## NCU03515 Cell division control protein 10 in Neurospora crassa

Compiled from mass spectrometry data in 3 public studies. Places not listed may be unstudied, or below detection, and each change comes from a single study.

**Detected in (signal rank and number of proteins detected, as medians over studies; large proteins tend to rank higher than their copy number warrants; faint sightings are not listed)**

cultured cells  no. 450 of 3200 (2 studies, 320 to 580)
mycelium  no. 490 of 3600 (1 study)
conidia  no. 520 of 3600 (1 study)